Title: e(y)3 Supporter of activation of yellow protein in Drosophila melanogaster

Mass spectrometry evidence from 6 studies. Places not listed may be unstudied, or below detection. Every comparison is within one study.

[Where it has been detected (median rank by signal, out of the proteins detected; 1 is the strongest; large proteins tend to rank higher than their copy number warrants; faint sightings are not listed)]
head | rank 2600 of 5100 (2 studies, 2500 to 2600)
S2R+ cells | rank 2900 of 4200 (1 study)

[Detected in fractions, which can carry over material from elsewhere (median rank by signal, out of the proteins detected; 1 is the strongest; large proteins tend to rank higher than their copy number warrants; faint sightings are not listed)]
embryo, nuclear matrix | rank 360 of 1300 (1 study)
Kc167 cells, nucleus | rank 870 of 3600 (1 study)
embryo, nucleus | rank 910 of 3600 (1 study)